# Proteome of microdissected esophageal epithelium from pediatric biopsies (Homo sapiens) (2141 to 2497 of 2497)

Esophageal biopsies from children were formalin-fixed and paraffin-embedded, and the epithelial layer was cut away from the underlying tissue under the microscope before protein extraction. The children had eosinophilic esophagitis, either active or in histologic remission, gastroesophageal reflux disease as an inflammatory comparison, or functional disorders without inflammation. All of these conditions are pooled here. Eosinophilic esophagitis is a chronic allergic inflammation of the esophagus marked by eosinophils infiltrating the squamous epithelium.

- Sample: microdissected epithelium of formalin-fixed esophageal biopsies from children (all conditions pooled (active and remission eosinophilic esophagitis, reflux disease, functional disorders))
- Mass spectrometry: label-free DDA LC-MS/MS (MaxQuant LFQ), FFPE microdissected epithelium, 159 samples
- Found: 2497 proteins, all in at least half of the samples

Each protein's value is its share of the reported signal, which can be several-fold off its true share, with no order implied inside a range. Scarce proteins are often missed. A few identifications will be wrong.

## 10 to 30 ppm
AASDHPPT; ABCF2; ACSF2; ADH1B; ADPRS; AGR2; AKR1B1; ANK1; ANKHD1; ANKRD35; AP2A2; APOBEC3A/APOBEC3B; APOE; APOL2; ARHGAP17; ARHGAP27; ARHGEF2.
ARHGEF5; ARL3; ARMT1; AZGP1; BAG5; BAIAP2L1; BASP1; BCAP29; BID; BPNT1; BRI3BP; BRIX1; BYSL; C4BPA; C9; CAMK1D; CBX5.
CCDC12; CCS; CD63; CDC42EP1; CDH13; CDH26; CDK11A/CDK11B; CDKN2AIP; CHID1; CHMP6; CLIC4; CLPX; CNOT9; COL15A1; COL18A1; COL4A2; COMMD4.
COPG2; COPS7A; COPS8; COQ9; CPVL; CRAT; CREB1/ATF1; CSNK1D/CSNK1E; CSTF3; CTNNBL1; CTSA; CUL1; CUL4A; CXADR; CYP2S1; CYP4F12; CYP4F22.
CYP7B1; DCPS; DDX18; DDX23; DDX54; DEF6; DENR; DFFA; DGLUCY; DIS3; DNAJC3; DRG2; DTX3L; DUSP3; EBNA1BP2; EBP; ECHDC3.
EIF2B3; EIF2B5; EPN1; ERBIN; EXD2; EXOC8; EXOSC4; FAH; FAM3B; FAM83D; FBLN1; FBN1; FCHO2; FLG; FN3KRP; FTSJ3; GAN.
GATAD2A; GBF1; GBP2; GIGYF2; GLYR1; GNE; GNL3; GOLGA7; GPT2; GRHL1; GRIPAP1; GTF2F2; GUK1; GUSB; HAGH; HAT1; HBG1.
HEATR1; HEXB; HIBADH; HLA-DQA1; HOPX; HRNR; HYPK; IDH3G; IDI1; IGF2R; IGFBP2; IK; IMPA1; IPO9; IRF2BP2; ITGAM; ITIH4.
KDM1A; KIF13B; KRT24; KRT6C; KRT75; LAMA3; LAMA5; LAMB2; LAMC1; LAMC2; LARP4B; LGALS9; LHPP; LPCAT2; LPCAT3; LRATD2; LSR.
LZIC; M6PR; MAGT1; MAN2B1; MAP2K3/MAP2K6; MAP4K4; MCM5; MIEN1; MON2; MPZL2; MRI1; MRPL1; MRPL14; MRPL3; MRPL39; MRPL43; MRPL44.
MRPL47; MRPL48; MRPL55; MRPS14; MRPS2; MRPS31; MRPS35; MRPS7; MRPS9; MRTO4; MT-CYB; MT-ND4; MUC15; MVK; MYD88; MYO1B; MYO1G.
NDUFA4L2; NIBAN1; NIFK; NIT1; NOMO1/NOMO3; NT5DC1; NUP107; NUP153; NUP160; NUP35; NUP50; NUP54; NUP62; NXN; OGFR; OGT; OPTN.
ORM2; PAIP1; PARD3; PARVA; PAWR; PCNP; PDCL3; PDHX; PDS5B; PELP1; PFAS; PGM3; PHACTR4; PIN4; PLBD1; PLS1; POLR2A.
PPID; PPM1G; PPP6C; PRKAG1; PRKCI; PRPF3; PRPSAP1; PSAT1; PTPN11; PTPN23; PUM3; PUS1; RAB13; RAB27A; RAB38; RAB3GAP1; RABL6.
RAD21; RANBP9; RBM12; RBM17; RBP1; RCN2; RDH12; RDH13; RECQL; REPS1; RPL7L1; RPS4Y1; RRAD; RRAS; RRP12; RRS1; SAA4.
SARS2; SASH1; SCAF4; SCAMP4; SCYL2; SDCBP; SDR16C5; SEC14L2; SEC24A; SELENOH; SEPHS1; SEPTIN5; SERPINB9; SERPINF1; SH2D4A; SIGMAR1; SLC16A1.
SLC35F6; SLC9A3; SLTM; SNW1; SNX9; SP100; SPTA1; SRPRA; STAG2; STING1; STK4; SYNJ2BP; TAGLN; TCAF2; TCEA1; THBD; THYN1.
TLE3/TLE1/TLE4; TMTC3; TNFAIP2; TOMM20; TOR1AIP2; TRIOBP; TRIP12; TRMT112; UBLCP1; UBXN6; UNC13D; UQCR10; UROD; USP15; VPS36; WASL; WDFY1.
WDR13; WDR18; WDR26; WDR43; WDR77; WNK1; XPO7; YAP1; YTHDF3; YY1/YY2; ZNF326.

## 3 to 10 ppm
ALDH1A3; ALOX15B; CHERP; CKB; COL6A6; CYBB; DES; DSG1; EMILIN1; FKBP11; FLNC; GCA; IRGQ; ITGB2; LTF; MBOAT2; MECP2; MNDA; MPO; MROH1; MUC5AC; MYH11; NID1; PAPSS2; PDCD11; PLXNA2.
PTMS; RBMXL1; SDF2L1; SEC11C; SLC16A7; TGM2; TNXB; TPM2; VPS18; YOD1.

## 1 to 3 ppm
ARG1; CASP14; CNN1; TG.